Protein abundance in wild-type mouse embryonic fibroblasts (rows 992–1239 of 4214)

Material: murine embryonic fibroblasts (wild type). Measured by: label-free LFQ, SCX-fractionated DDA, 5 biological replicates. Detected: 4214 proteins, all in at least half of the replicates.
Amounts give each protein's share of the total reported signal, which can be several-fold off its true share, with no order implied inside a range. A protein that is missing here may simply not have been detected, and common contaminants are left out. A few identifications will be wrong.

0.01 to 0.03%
  Abcf1 ATP-binding cassette sub-family F member 1
  Acad9 Complex I assembly factor ACAD9, mitochondrial
  Acadm Medium-chain specific acyl-CoA dehydrogenase, mitochondrial
  Acadvl Very long-chain specific acyl-CoA dehydrogenase, mitochondrial
  Acat2 Acetyl-CoA acetyltransferase, cytosolic
  Acot13 Acyl-coenzyme A thioesterase 13
  Acot2 Acyl-coenzyme A thioesterase 2, mitochondrial
  Acp1 Low molecular weight phosphotyrosine protein phosphatase
  Actr1b Beta-centractin
  Adss2 Adenylosuccinate synthetase isozyme 2
  Ahcyl1 S-adenosylhomocysteine hydrolase-like protein 1
  Ahnak2
  Aifm1 Apoptosis-inducing factor 1, mitochondrial
  Ak3 GTP:AMP phosphotransferase AK3, mitochondrial
  Anp32e Acidic leucine-rich nuclear phosphoprotein 32 family member E
  Ap1b1 AP-1 complex subunit beta-1
  Ap3b1 AP-3 complex subunit beta-1
  Ap3m1 AP-3 complex subunit mu-1
  Api5 Apoptosis inhibitor 5
  Arfip1 Arfaptin-1
  Atp6v1e1 V-type proton ATPase subunit E 1
  Bag2 BAG family molecular chaperone regulator 2
  Bcap31 B-cell receptor-associated protein 31
  Bcat1 Branched-chain-amino-acid aminotransferase, cytosolic
  Bin1 Myc box-dependent-interacting protein 1
  Blvra Biliverdin reductase A
  Brox BRO1 domain-containing protein BROX
  Camk2g Calcium/calmodulin-dependent protein kinase type II subunit gamma
  Cav1 Caveolin-1
  Cbr1 Carbonyl reductase [NADPH] 1
  Cdv3 Protein CDV3
  Chchd2 Coiled-coil-helix-coiled-coil-helix domain-containing protein 2
  Chmp3 Charged multivesicular body protein 3
  Clint1 Clathrin interactor 1
  Cnbp CCHC-type zinc finger nucleic acid binding protein
  Cnpy4 Protein canopy homolog 4
  Col5a2 Collagen alpha-2(V) chain
  Comt Catechol O-methyltransferase
  Cops3 COP9 signalosome complex subunit 3
  Copz2 Coatomer subunit zeta-2
  Coro1a Coronin-1A
  Cpsf6 Cleavage and polyadenylation specificity factor subunit 6
  Crip1 Cysteine-rich protein 1
  Crk Adapter molecule crk
  Crkl Crk-like protein
  Csde1 Cold shock domain-containing protein E1
  Csnk2b Casein kinase II subunit beta
  Cthrc1 Collagen triple helix repeat-containing protein 1
  Cyb5r1 NADH-cytochrome b5 reductase 1
  Dctn1 Dynactin subunit 1
  Ddb1 DNA damage-binding protein 1
  Ddx6 Probable ATP-dependent RNA helicase DDX6
  Degs1 Sphingolipid delta(4)-desaturase DES1
  Dhx15 ATP-dependent RNA helicase DHX15
  Dnaja2 DnaJ homolog subfamily A member 2
  Dnajb4 DnaJ homolog subfamily B member 4
  Dnajc5 DnaJ homolog subfamily C member 5
  Dnm1l Dynamin-1-like protein
  Dusp3 Dual specificity protein phosphatase 3
  Eci1 Enoyl-CoA delta isomerase 1, mitochondrial
  Eef1e1 Eukaryotic translation elongation factor 1 epsilon-1
  Ehd2 EH domain-containing protein 2
  Eif2a Eukaryotic translation initiation factor 2A
  Eif3d Eukaryotic translation initiation factor 3 subunit D
  Eif3k Eukaryotic translation initiation factor 3 subunit K
  Eif3m Eukaryotic translation initiation factor 3 subunit M
  Eif4a2 Eukaryotic initiation factor 4A-II
  Eif5b Eukaryotic translation initiation factor 5B
  Eny2 Transcription and mRNA export factor ENY2
  Ergic1 Endoplasmic reticulum-Golgi intermediate compartment protein 1
  Esyt2 Extended synaptotagmin-2
  Ezr Ezrin
  FAM120A Constitutive coactivator of PPAR-gamma-like protein 1
  Fkbp11 Peptidyl-prolyl cis-trans isomerase FKBP11
  Flii Protein flightless-1 homolog
  Flot2 Flotillin-2
  Fstl1 Follistatin-related protein 1
  G3bp2 Ras GTPase-activating protein-binding protein 2
  Galk1 Galactokinase
  Gart Trifunctional purine biosynthetic protein adenosine-3
  Gfpt1 Glutamine--fructose-6-phosphate aminotransferase [isomerizing] 1
  Golga2 Golgin subfamily A member 2
  Gstm1 Glutathione S-transferase Mu 1
  Gusb Beta-glucuronidase
  Hdac1 Histone deacetylase 1
  Hgs Hepatocyte growth factor-regulated tyrosine kinase substrate
  Hk1 Hexokinase-1
  Hmgb2 High mobility group protein B2
  Hmox1 Heme oxygenase 1
  Hp1bp3 Heterochromatin protein 1-binding protein 3
  Hpcal1 Hippocalcin-like protein 1
  Hsph1 Heat shock protein 105 kDa
  Idh3g Isocitrate dehydrogenase [NAD] subunit gamma 1, mitochondrial
  Idi1 Isopentenyl-diphosphate Delta-isomerase 1
  Igf2r Cation-independent mannose-6-phosphate receptor
  Ikbip Inhibitor of nuclear factor kappa-B kinase-interacting protein
  Ikbkb Inhibitor of nuclear factor kappa-B kinase subunit beta
  Ilf3 Interleukin enhancer-binding factor 3
  Impa1 Inositol monophosphatase 1
  Ipo7 Importin-7
  Ipo9 Importin-9
  Irgm1 Immunity-related GTPase family M protein 1
  Itga11 Integrin alpha-11
  Itga5 Integrin alpha-5
  Itgav Integrin alpha-V
  Jak1 Tyrosine-protein kinase JAK1
  Kank2 KN motif and ankyrin repeat domain-containing protein 2
  Kpna2 Importin subunit alpha-1
  Kpna4 Importin subunit alpha-3
  Lamb1 Laminin subunit beta-1
  Lamtor1 Ragulator complex protein LAMTOR1
  Lgals3bp Galectin-3-binding protein
  Lin7c Protein lin-7 homolog C
  Lmod1 Leiomodin-1
  Lox Protein-lysine 6-oxidase
  Lzic Protein LZIC
  Macf1 Microtubule-actin cross-linking factor 1, isoforms 1/2/3/4
  Map3k4 Mitogen-activated protein kinase kinase kinase 4
  Map7d1 MAP7 domain-containing protein 1
  Marcksl1 MARCKS-related protein
  Mat2a S-adenosylmethionine synthase isoform type-2
  Mcts1 Malignant T-cell-amplified sequence 1
  Mis18bp1 Mis18-binding protein 1
  Mms19 MMS19 nucleotide excision repair protein homolog
  Mob1a/Mob1b MOB kinase activator 1A
  Mpp1 55 kDa erythrocyte membrane protein
  Mrc2 C-type mannose receptor 2
  Myg1 MYG1 exonuclease
  Myo9b Myosin IXb
  Nae1 NEDD8-activating enzyme E1 regulatory subunit
  Ndufa13 NADH dehydrogenase [ubiquinone] 1 alpha subcomplex subunit 13
  Ndufb10 NADH dehydrogenase [ubiquinone] 1 beta subcomplex subunit 10
  Ndufc2 NADH dehydrogenase [ubiquinone] 1 subunit C2
  Ndufs1 NADH-ubiquinone oxidoreductase 75 kDa subunit, mitochondrial
  Ndufv1 NADH dehydrogenase [ubiquinone] flavoprotein 1, mitochondrial
  Ndufv2 NADH dehydrogenase [ubiquinone] flavoprotein 2, mitochondrial
  Nedd8 Ubiquitin-like protein NEDD8
  Niban1 Protein Niban 1
  Nop58 Nucleolar protein 58
  Nploc4 Nuclear protein localization protein 4 homolog
  Nptn Neuroplastin
  Nrbp1 Nuclear receptor-binding protein
  Nsfl1c NSFL1 cofactor p47
  Nt5c 5'(3')-deoxyribonucleotidase, cytosolic type
  Nudcd1 NudC domain-containing protein 1
  Nudt21 Cleavage and polyadenylation specificity factor subunit 5
  Nup37 Nucleoporin Nup37
  Nup85 Nuclear pore complex protein Nup85
  P3h1 Prolyl 3-hydroxylase 1
  Pafah1b3 Platelet-activating factor acetylhydrolase IB subunit alpha1
  Paip1 Polyadenylate-binding protein-interacting protein 1
  Pcyox1 Prenylcysteine oxidase 1
  Pdcd6 Programmed cell death protein 6
  Pdha1 Pyruvate dehydrogenase E1 component subunit alpha, somatic form, mitochondrial
  Pfkl ATP-dependent 6-phosphofructokinase, liver type
  Pgm1 Phosphoglucomutase-1
  Phldb2 Pleckstrin homology-like domain family B member 2
  Pikfyve 1-phosphatidylinositol 3-phosphate 5-kinase
  Plaa Phospholipase A-2-activating protein
  Ppme1 Protein phosphatase methylesterase 1
  Ppp1r12a Protein phosphatase 1 regulatory subunit 12A
  Ppp1r2 Protein phosphatase inhibitor 2
  Ppp2r2a Serine/threonine-protein phosphatase 2A 55 kDa regulatory subunit B alpha isoform
  Prkacb cAMP-dependent protein kinase catalytic subunit beta
  Prkra Interferon-inducible double-stranded RNA-dependent protein kinase activator A
  Psip1 PC4 and SFRS1-interacting protein
  Psme2 Proteasome activator complex subunit 2
  Ptpa Serine/threonine-protein phosphatase 2A activator
  Ptpn11 Tyrosine-protein phosphatase non-receptor type 11
  Ptpn6 Tyrosine-protein phosphatase non-receptor type 6
  Ptrh2 Peptidyl-tRNA hydrolase 2, mitochondrial
  Puf60 Poly(U)-binding-splicing factor PUF60
  Pura Transcriptional activator protein Pur-alpha
  Q91V76 Ester hydrolase C11orf54 homolog
  Qars1 Glutamine--tRNA ligase
  Qdpr Dihydropteridine reductase
  Rab10 Ras-related protein Rab-10
  Rab21 Ras-related protein Rab-21
  Rai14 Ankycorbin
  Ranbp2 E3 SUMO-protein ligase RanBP2
  Rbm39 RNA-binding protein 39
  Rbms1 RNA-binding motif, single-stranded-interacting protein 1
  Rbp1 Retinol-binding protein 1
  Rdx Radixin
  Reep5 Receptor expression-enhancing protein
  Rer1 Protein RER1
  Rhog Rho-related GTP-binding protein RhoG
  Rida 2-iminobutanoate/2-iminopropanoate deaminase
  Rnpep Aminopeptidase B
  Rpl36a Large ribosomal subunit protein eL42
  Ruvbl1 RuvB-like 1
  Sae1 SUMO-activating enzyme subunit 1
  Samhd1 Deoxynucleoside triphosphate triphosphohydrolase SAMHD1
  Sbf1 Myotubularin-related protein 5
  Scfd1 Sec1 family domain-containing protein 1
  Sdf2l1 Stromal cell-derived factor 2-like protein 1
  Sec22b Vesicle-trafficking protein SEC22b
  Sec61b Protein transport protein Sec61 subunit beta
  Sec63 Translocation protein SEC63 homolog
  Sephs1 Selenide, water dikinase 1
  Septin5 Septin-5
  Sf3a3 Splicing factor 3A subunit 3
  Sf3b3 Splicing factor 3B subunit 3
  Sh3kbp1 SH3 domain-containing kinase-binding protein 1
  Slc25a1 Tricarboxylate transport protein, mitochondrial
  Snrpa U1 small nuclear ribonucleoprotein A
  Snx12 Sorting nexin-12
  Snx4 Sorting nexin-4
  Snx5 Sorting nexin-5
  Spcs1 Signal peptidase complex subunit 1
  Spr Sepiapterin reductase
  Srprb Signal recognition particle receptor subunit beta
  Srrm2 Serine/arginine repetitive matrix protein 2
  Srsf9 Serine/arginine-rich splicing factor 9
  Stat1 Signal transducer and activator of transcription 1
  Stk24 Serine/threonine-protein kinase 24
  Sub1 Activated RNA polymerase II transcriptional coactivator p15
  Syap1 Synapse-associated protein 1
  Taf15 TAF15 RNA polymerase II, TATA box binding protein (TBP)-associated factor
  Tbca Tubulin-specific chaperone A
  Tjp1 Tight junction protein 1
  Tmpo Lamina-associated polypeptide 2, isoforms alpha/zeta
  Tmx1 Thioredoxin-related transmembrane protein 1
  Tor1aip1 Torsin-1A-interacting protein 1
  Trap1 Heat shock protein 75 kDa, mitochondrial
  Triobp TRIO and F-actin-binding protein
  Tsn Translin
  Ttll12 Tubulin--tyrosine ligase-like protein 12
  U2af1 Splicing factor U2AF 35 kDa subunit
  Uba2 SUMO-activating enzyme subunit 2
  Uba3 NEDD8-activating enzyme E1 catalytic subunit
  Uba5 Ubiquitin-like modifier-activating enzyme 5
  Ubap2l Ubiquitin-associated protein 2-like
  Ube2k Ubiquitin-conjugating enzyme E2 K
  Ubqln1 Ubiquilin-1
  Ugdh UDP-glucose 6-dehydrogenase
  Upf1 Regulator of nonsense transcripts 1
  Uqcrq Cytochrome b-c1 complex subunit 8
  Utrn Utrophin
  Vamp3 Vesicle-associated membrane protein 3
  Vasp Vasodilator-stimulated phosphoprotein
  Vbp1 Prefoldin subunit 3
  Vps11 Vacuolar protein sorting-associated protein 11 homolog
  Vps26a Vacuolar protein sorting-associated protein 26A
  Vta1 Vacuolar protein sorting-associated protein VTA1 homolog
  Xpnpep1 Xaa-Pro aminopeptidase 1
  Ybx3 Y-box-binding protein 3
  Znf207 BUB3-interacting and GLEBS motif-containing protein ZNF207